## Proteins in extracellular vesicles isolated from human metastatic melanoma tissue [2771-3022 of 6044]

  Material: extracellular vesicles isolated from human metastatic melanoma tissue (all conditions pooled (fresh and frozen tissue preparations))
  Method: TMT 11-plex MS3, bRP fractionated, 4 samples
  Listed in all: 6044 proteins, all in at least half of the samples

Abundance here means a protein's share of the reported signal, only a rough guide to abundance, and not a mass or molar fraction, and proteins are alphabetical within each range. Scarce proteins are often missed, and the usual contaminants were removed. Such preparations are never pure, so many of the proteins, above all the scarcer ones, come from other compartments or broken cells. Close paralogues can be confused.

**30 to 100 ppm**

| gene | protein | known location |
| --- | --- | --- |
| ACAD8 | Isobutyryl-CoA dehydrogenase, mitochondrial | mitochondrion |
| ACTR1A | Alpha-centractin | cytoplasm and cytoskeleton |
| ACY1 | Aminoacylase-1 | cytoplasm |
| AGPAT5 | 1-acyl-sn-glycerol-3-phosphate acyltransferase epsilon | endoplasmic reticulum and nucleus |
| AIMP2 | Aminoacyl tRNA synthase complex-interacting multifunctional protein 2 | cytoplasm and cytosol |
| AK1 | Adenylate kinase isoenzyme 1 | cytoplasm |
| ALDH1A1 | Aldehyde dehydrogenase 1A1 | cytoplasm and cytosol |
| ALG3 | Dol-P-Man:Man(5)GlcNAc(2)-PP-Dol alpha-1,3-mannosyltransferase | endoplasmic reticulum |
| AMFR | E3 ubiquitin-protein ligase AMFR | endoplasmic reticulum |
| AMPD3 | AMP deaminase 3 |  |
| ANAPC1 | Anaphase-promoting complex subunit 1 |  |
| ANKRD50 | Ankyrin repeat domain-containing protein 50 | endosome |
| ARF5 | ADP-ribosylation factor 5 | Golgi and cytoplasm |
| ARHGEF12 | Rho guanine nucleotide exchange factor 12 | cytoplasm and membrane |
| ARPC1A | Actin-related protein 2/3 complex subunit 1A | cytoplasm and cytoskeleton |
| ARSB | Arylsulfatase B | lysosome and cell surface |
| ATP5MK | ATP synthase F(0) complex subunit k, mitochondrial | mitochondrion |
| ATP5PF | ATP synthase peripheral stalk subunit F6, mitochondrial | mitochondrion |
| BLTP3A | Bridge-like lipid transfer protein family member 3A | late endosome |
| BRI3BP | BRI3-binding protein | mitochondrion |
| C1GALT1C1 | C1GALT1-specific chaperone 1 | membrane |
| C1orf21 | Uncharacterized protein C1orf21 |  |
| C7 | Complement component C7 | secreted and target cell membrane |
| CAPN7 | Calpain-7 | nucleus |
| CCDC127 | Coiled-coil domain-containing protein 127 |  |
| CCDC22 | Coiled-coil domain-containing protein 22 | endosome and cytoplasm |
| CCDC90B | Coiled-coil domain-containing protein 90B, mitochondrial | mitochondrion |
| CD38 | ADP-ribosyl cyclase/cyclic ADP-ribose hydrolase 1 | cell surface and membrane |
| CDC16 | Cell division cycle protein 16 homolog | cytoplasm and cytoskeleton |
| CEACAM1 | Cell adhesion molecule CEACAM1 | cell membrane and lateral cell membrane |
| CERS2 | Ceramide synthase 2 | endoplasmic reticulum |
| CIAPIN1 | Anamorsin | cytoplasm and nucleus |
| CLASP1 | CLIP-associating protein 1 | cytoplasm and cytoskeleton |
| CLCN6 | H(+)/Cl(-) exchange transporter 6 | late endosome membrane |
| CLPP | ATP-dependent Clp protease proteolytic subunit, mitochondrial | mitochondrion |
| COG3 | Conserved oligomeric Golgi complex subunit 3 | Golgi |
| COG7 | Conserved oligomeric Golgi complex subunit 7 | Golgi |
| COL18A1 | Collagen alpha-1(XVIII) chain | secreted and extracellular space |
| COTL1 | Coactosin-like protein | cytoplasm and cytoskeleton |
| CPPED1 | Serine/threonine-protein phosphatase CPPED1 | cytoplasm |
| CRIP2 | Cysteine-rich protein 2 |  |
| CTSG | Cathepsin G | cell membrane and cytoplasmic granule |
| CUL4A | Cullin-4A |  |
| DHCR24 | Delta(24)-sterol reductase | endoplasmic reticulum and Golgi |
| DHRS11 | Dehydrogenase/reductase SDR family member 11 | secreted |
| DHRS13 | Dehydrogenase/reductase SDR family member 13 | secreted |
| DHRSX | Polyprenol dehydrogenase | lipid droplet and secreted |
| DHTKD1 | 2-oxoadipate dehydrogenase complex component E1 | mitochondrion |
| DIPK2A | Divergent protein kinase domain 2A | cytoplasmic vesicle and copi-coated vesicle |
| DNAJB1 | DnaJ homolog subfamily B member 1 | cytoplasm and nucleus |
| DOCK5 | Dedicator of cytokinesis protein 5 | cytoplasm and cell membrane |
| DOP1B | Protein DOP1B | early endosome membrane and Golgi |
| DRG1 | Developmentally-regulated GTP-binding protein 1 | nucleus and cytoplasm |
| DYNLL2 | Dynein light chain 2, cytoplasmic | cytoplasm and cytoskeleton |
| EEFSEC | Selenocysteine-specific elongation factor | cytoplasm and nucleus |
| EFHD2 | EF-hand domain-containing protein D2 | membrane raft |
| EIF5 | Eukaryotic translation initiation factor 5 | cytoplasm |
| ELOVL1 | Very long chain fatty acid elongase 1 | endoplasmic reticulum |
| EMG1 | Ribosomal RNA small subunit methyltransferase NEP1 | nucleus and nucleolus |
| EPDR1 | Mammalian ependymin-related protein 1 | lysosome and secreted |
| EPS15L1 | Epidermal growth factor receptor substrate 15-like 1 | cell membrane and nucleus |
| ERG28 | Ergosterol biosynthetic protein 28 homolog | endoplasmic reticulum |
| EXTL2 | Exostosin-like 2 | endoplasmic reticulum and secreted |
| FAM83H | Protein FAM83H | cytoplasm and cytoskeleton |
| FAM91A1 | Protein FAM91A1 | Golgi and cytoplasmic vesicle |
| FDPS | Farnesyl pyrophosphate synthase | cytoplasm |
| FIG4 | Polyphosphoinositide phosphatase | endosome membrane |
| FIS1 | Mitochondrial fission 1 protein | mitochondrion and peroxisome |
| FKBP1A | Peptidyl-prolyl cis-trans isomerase FKBP1A | cytoplasm and cytosol |
| FKRP | Ribitol 5-phosphate transferase FKRP | Golgi and secreted |
| FLAD1 | FAD synthase | mitochondrion and cytoplasm |
| FLVCR1 | Choline/ethanolamine transporter FLVCR1 | cell membrane and mitochondrion |
| FNDC3B | Fibronectin type III domain-containing protein 3B | membrane |
| GALK1 | Galactokinase |  |
| GALNT11 | Polypeptide N-acetylgalactosaminyltransferase 11 | Golgi |
| GALNT14 | Polypeptide N-acetylgalactosaminyltransferase 14 | Golgi |
| GFM2 | Ribosome-releasing factor 2, mitochondrial | mitochondrion |
| GLIPR2 | Golgi-associated plant pathogenesis-related protein 1 | Golgi |
| GNG2 | Guanine nucleotide-binding protein G(I)/G(S)/G(O) subunit gamma-2 | cell membrane |
| GNL3L | Guanine nucleotide-binding protein-like 3-like protein | nucleus and nucleolus |
| GRB2 | Growth factor receptor-bound protein 2 | nucleus and cytoplasm |
| GRHPR | Glyoxylate reductase/hydroxypyruvate reductase |  |
| GRIPAP1 | GRIP1-associated protein 1 | early endosome membrane and recycling endosome membrane |
| GSTZ1 | Maleylacetoacetate isomerase | cytoplasm |
| GTPBP2 | GTP-binding protein 2 |  |
| GUF1 | Translation factor GUF1, mitochondrial | mitochondrion |
| HAGH | Hydroxyacylglutathione hydrolase, mitochondrial | mitochondrion and cytoplasm |
| HERC4 | Probable E3 ubiquitin-protein ligase HERC4 | cytoplasm and cytosol |
| HGSNAT | Heparan-alpha-glucosaminide N-acetyltransferase | lysosome |
| HIP1 | Huntingtin-interacting protein 1 | cytoplasm and nucleus |
| HLA-B | HLA class I histocompatibility antigen, B alpha chain | cell membrane and endoplasmic reticulum |
| HPS3 | BLOC-2 complex member HPS3 | cytoplasm and cytosol |
| HSDL1 | Inactive hydroxysteroid dehydrogenase-like protein 1 | mitochondrion |
| ICAM3 | Intercellular adhesion molecule 3 | membrane |
| IFT122 | Intraflagellar transport protein 122 homolog | cell projection and cilium |
| IGF2BP3 | Insulin-like growth factor 2 mRNA-binding protein 3 | nucleus and cytoplasm |
| IMP4 | U3 small nucleolar ribonucleoprotein protein IMP4 | nucleus and nucleolus |
| INPP5F | Phosphatidylinositide phosphatase SAC2 | membrane and clathrin-coated pit |
| INTS8 | Integrator complex subunit 8 | nucleus and chromosome |
| ITCH | E3 ubiquitin-protein ligase Itchy homolog | cell membrane and cytoplasm |
| ITPKB | Inositol-trisphosphate 3-kinase B | cytoplasm and cytoskeleton |
| KCTD12 | BTB/POZ domain-containing protein KCTD12 | presynaptic cell membrane and postsynaptic cell membrane |
| KDM1A | Lysine-specific histone demethylase 1A | nucleus and chromosome |
| KGD4 | Alpha-ketoglutarate dehydrogenase component 4 | mitochondrion |
| KNG1 | Kininogen-1 | secreted and extracellular space |
| LRCH1 | Leucine-rich repeat and calponin homology domain-containing protein 1 | cytoplasm |
| LRRC25 | Leucine-rich repeat-containing protein 25 | membrane and cytoplasm |
| LRRFIP1 | Leucine-rich repeat flightless-interacting protein 1 | nucleus and cytoplasm |
| LSG1 | Large subunit GTPase 1 homolog | cytoplasm and endoplasmic reticulum |
| LSM8 | U6 snRNA-associated Sm-like protein LSm8 | nucleus |
| LYPLA1 | Acyl-protein thioesterase 1 | cytoplasm and cell membrane |
| MACROD1 | ADP-ribose glycohydrolase MACROD1 | nucleus |
| MACROH2A2 | Core histone macro-H2A.2 | nucleus and chromosome |
| MAIP1 | m-AAA protease-interacting protein 1, mitochondrial | mitochondrion |
| MAK16 | Protein MAK16 homolog | nucleus and nucleolus |
| MAN1C1 | Mannosyl-oligosaccharide 1,2-alpha-mannosidase IC | Golgi |
| MAP3K5 | Mitogen-activated protein kinase kinase kinase 5 | cytoplasm and endoplasmic reticulum |
| MCOLN3 | Mucolipin-3 | cell membrane and early endosome membrane |
| MGAT4B | Alpha-1,3-mannosyl-glycoprotein 4-beta-N-acetylglucosaminyltransferase B | Golgi |
| MPDZ | Multiple PDZ domain protein | cell membrane and apical cell membrane |
| MRPL20 | Large ribosomal subunit protein bL20m | mitochondrion |
| MRPL24 | Large ribosomal subunit protein uL24m | mitochondrion |
| MRPL48 | Large ribosomal subunit protein mL48 | mitochondrion |
| MRPL50 | Large ribosomal subunit protein mL50 | mitochondrion |
| MRPS35 | Small ribosomal subunit protein mS35 | mitochondrion |
| MRPS5 | Small ribosomal subunit protein uS5m | mitochondrion |
| NAA10 | N-alpha-acetyltransferase 10 | cytoplasm and nucleus |
| NADK2 | NAD kinase 2, mitochondrial | mitochondrion |
| NASP | Nuclear autoantigenic sperm protein | cytoplasm and nucleus |
| NBEAL2 | Neurobeachin-like protein 2 | endoplasmic reticulum |
| NCDN | Neurochondrin | cytoplasm and cytosol |
| NDUFA5 | NADH dehydrogenase [ubiquinone] 1 alpha subcomplex subunit 5 | mitochondrion |
| NDUFB7 | NADH dehydrogenase [ubiquinone] 1 beta subcomplex subunit 7 | mitochondrion |
| NENF | Neudesin | secreted and extracellular space |
| NFIC | Nuclear factor 1 C-type | nucleus |
| NFKB1 | Nuclear factor NF-kappa-B p105 subunit | cytoplasm and nucleus |
| NPEPL1 | Probable aminopeptidase NPEPL1 |  |
| NPLOC4 | Nuclear protein localization protein 4 homolog | cytoplasm and cytosol |
| NUCKS1 | Nuclear ubiquitous casein and cyclin-dependent kinase substrate 1 | nucleus and chromosome |
| NUDCD1 | NudC domain-containing protein 1 | cytoplasm and nucleus |
| OBSL1 | Obscurin-like protein 1 | cytoplasm and cytoskeleton |
| OXA1L | Mitochondrial inner membrane protein OXA1L | mitochondrion |
| OXNAD1 | Oxidoreductase NAD-binding domain-containing protein 1 |  |
| PABPN1 | Polyadenylate-binding protein 2 | nucleus and cytoplasm |
| PACC1 | Proton-activated chloride channel | cell membrane |
| PACS1 | Phosphofurin acidic cluster sorting protein 1 | Golgi |
| PAFAH2 | Platelet-activating factor acetylhydrolase 2, cytoplasmic | cytoplasm and membrane |
| PANK4 | 4'-phosphopantetheine phosphatase | cytoplasm |
| PGM2 | Phosphopentomutase | cytoplasm and cytosol |
| PHKB | Phosphorylase b kinase regulatory subunit beta | cell membrane |
| PHYH | Phytanoyl-CoA dioxygenase, peroxisomal | peroxisome |
| PIK3R4 | Phosphoinositide 3-kinase regulatory subunit 4 | late endosome and cytoplasmic vesicle |
| PLCG1 | 1-phosphatidylinositol 4,5-bisphosphate phosphodiesterase gamma-1 | cell projection and lamellipodium |
| PLSCR3 | Phospholipid scramblase 3 | mitochondrion and nucleus |
| PLSCR4 | Phospholipid scramblase 4 | cell membrane and nucleus |
| POGZ | Pogo transposable element with ZNF domain | nucleus and chromosome |
| POLB | DNA polymerase beta | nucleus and cytoplasm |
| PPFIA1 | Liprin-alpha-1 | cytoplasm and cell cortex |
| PPP1R7 | Protein phosphatase 1 regulatory subunit 7 | nucleus |
| PPP3CA | Protein phosphatase 3 catalytic subunit alpha | cytoplasm and cell membrane |
| PRPSAP1 | Phosphoribosyl pyrophosphate synthase-associated protein 1 |  |
| PSMB7 | Proteasome subunit beta type-7 | cytoplasm and nucleus |
| PSME2 | Proteasome activator complex subunit 2 |  |
| PTBP2 | Polypyrimidine tract-binding protein 2 | nucleus |
| PTGES3 | Prostaglandin E synthase 3 | cytoplasm |
| PTP4A3 | Protein tyrosine phosphatase type IVA 3 | cell membrane and early endosome |
| PTPN11 | Tyrosine-protein phosphatase non-receptor type 11 | cytoplasm and nucleus |
| PTPN12 | Tyrosine-protein phosphatase non-receptor type 12 | cytoplasm and cell junction |
| QNG1 | Queuosine 5'-phosphate N-glycosylase/hydrolase |  |
| QPCTL | Glutaminyl-peptide cyclotransferase-like protein | Golgi |
| RAB17 | Ras-related protein Rab-17 | recycling endosome membrane and melanosome |
| RAB30 | Ras-related protein Rab-30 | membrane and Golgi |
| RAB9A | Ras-related protein Rab-9A | cell membrane and endoplasmic reticulum |
| RABGAP1 | Rab GTPase-activating protein 1 | cytoplasm and cytosol |
| RBM12 | RNA-binding protein 12 | nucleus |
| RDH13 | Retinol dehydrogenase 13 | mitochondrion |
| RFC3 | Replication factor C subunit 3 | nucleus |
| RHBDD2 | Rhomboid domain-containing protein 2 | Golgi |
| RPA3 | Replication protein A 14 kDa subunit | nucleus |
| RPL37A | Large ribosomal subunit protein eL43 | cytoplasm |
| RPL7L1 | Ribosomal protein uL30-like |  |
| RPS14 | Small ribosomal subunit protein uS11 | cytoplasm and nucleus |
| RSU1 | Ras suppressor protein 1 |  |
| S100A10 | Protein S100-A10 |  |
| S100A16 | Protein S100-A16 | nucleus and nucleolus |
| SAP18 | Histone deacetylase complex subunit SAP18 | nucleus and cytoplasm |
| SCAP | Sterol regulatory element-binding protein cleavage-activating protein | endoplasmic reticulum and Golgi |
| SELENOF | Selenoprotein F | endoplasmic reticulum |
| SERPINA4 | Kallistatin | secreted |
| SERPINB6 | Serpin B6 | cytoplasm |
| SFXN2 | Sideroflexin-2 | mitochondrion |
| SH3GLB1 | Endophilin-B1 | cytoplasm and Golgi |
| SH3PXD2B | SH3 and PX domain-containing protein 2B | cytoplasm and cell projection |
| SIGLEC1 | Sialoadhesin | cell membrane and secreted |
| SLC11A2 | Natural resistance-associated macrophage protein 2 | early endosome membrane and apical cell membrane |
| SLC25A25 | Mitochondrial adenyl nucleotide antiporter SLC25A25 | mitochondrion |
| SLC25A6 | ADP/ATP translocase 3 | mitochondrion and membrane |
| SLC26A2 | Sulfate transporter | cell membrane and apical cell membrane |
| SLC2A8 | Solute carrier family 2, facilitated glucose transporter member 8 | cell membrane and cytoplasmic vesicle membrane |
| SLC30A9 | Proton-coupled zinc antiporter SLC30A9, mitochondrial | mitochondrion and nucleus |
| SLC35A4 | SLC35A4 upstream open reading frame protein | mitochondrion |
| SLC38A1 | Sodium-coupled neutral amino acid symporter 1 | cell membrane |
| SLC4A7 | Sodium bicarbonate cotransporter 3 | basolateral cell membrane and apical cell membrane |
| SLC5A6 | Sodium-dependent multivitamin transporter | cell membrane and apical cell membrane |
| SLC6A6 | Sodium- and chloride-dependent taurine transporter | cell membrane |
| SMYD3 | Histone-lysine N-methyltransferase SMYD3 | cytoplasm and nucleus |
| SNRPB | Small nuclear ribonucleoprotein-associated proteins B and B' | cytoplasm and cytosol |
| SNX8 | Sorting nexin-8 | early endosome membrane |
| SPG21 | Maspardin | cytoplasm and cytosol |
| SPR | Sepiapterin reductase | cytoplasm |
| SPRED2 | Sprouty-related, EVH1 domain-containing protein 2 | cell membrane and cytoplasmic vesicle |
| SPRYD7 | SPRY domain-containing protein 7 |  |
| STRN | Striatin | cytoplasm and membrane |
| STX12 | Syntaxin-12 | endosome membrane and Golgi |
| SUMF1 | Formylglycine-generating enzyme | endoplasmic reticulum |
| SZT2 | KICSTOR complex protein SZT2 | lysosome and peroxisome |
| TAMM41 | Phosphatidate cytidylyltransferase, mitochondrial | mitochondrion |
| TDRD7 | Tudor domain-containing protein 7 | cytoplasm |
| TKFC | Triokinase/FMN cyclase |  |
| TMBIM6 | Bax inhibitor 1 | endoplasmic reticulum |
| TMEM126A | Transmembrane protein 126A | mitochondrion |
| TMEM219 | Insulin-like growth factor-binding protein 3 receptor | cell membrane |
| TMEM67 | Meckelin | cell membrane and endoplasmic reticulum |
| TMEM87B | Transmembrane protein 87B | Golgi |
| TMOD3 | Tropomodulin-3 | cytoplasm and cytoskeleton |
| TMX4 | Thioredoxin-related transmembrane protein 4 | nucleus and endoplasmic reticulum |
| TNPO2 | Transportin-2 | cytoplasm and nucleus |
| TOMM34 | Mitochondrial import receptor subunit TOM34 | cytoplasm and mitochondrion |
| TOMM40L | Mitochondrial import receptor subunit TOM40B | mitochondrion |
| TOMM5 | Mitochondrial import receptor subunit TOM5 homolog | mitochondrion |
| TOR3A | Torsin-3A | cytoplasm and endoplasmic reticulum |
| TPM1 | Tropomyosin alpha-1 chain | cytoplasm and cytoskeleton |
| TPMT | Thiopurine S-methyltransferase | cytoplasm |
| TRIP12 | E3 ubiquitin-protein ligase TRIP12 | nucleus and nucleoplasm |
| TRPM7 | Transient receptor potential cation channel subfamily M member 7 | cell membrane and cytoplasmic vesicle membrane |
| TUT7 | Terminal uridylyltransferase 7 | cytoplasm |
| UBA3 | NEDD8-activating enzyme E1 catalytic subunit |  |
| UBA7 | Ubiquitin-like modifier-activating enzyme 7 | cytoplasm and nucleus |
| UBE2V2 | Ubiquitin-conjugating enzyme E2 variant 2 |  |
| UBFD1 | Ubiquitin domain-containing protein UBFD1 |  |
| USP39 | Ubiquitin carboxyl-terminal hydrolase 39 | nucleus |
| VBP1 | Prefoldin subunit 3 | cytoplasm and nucleus |
| VPS36 | Vacuolar protein-sorting-associated protein 36 | cytoplasm and endosome |
| WBP2 | WW domain-binding protein 2 | cytoplasm and nucleus |
| WDFY1 | WD repeat and FYVE domain-containing protein 1 | early endosome |
| WDR35 | WD repeat-containing protein 35 | cytoplasm and cytoskeleton |
| WDR46 | WD repeat-containing protein 46 | nucleus and nucleolus |
| WIPI1 | WD repeat domain phosphoinositide-interacting protein 1 | Golgi and endosome |
| XYLB | Xylulose kinase |  |
| ZBTB47 | Zinc finger and BTB domain-containing protein 47 | nucleus |
| ZMYND11 | Zinc finger MYND domain-containing protein 11 | nucleus and chromosome |
| ZNF512 | Zinc finger protein 512 | nucleus |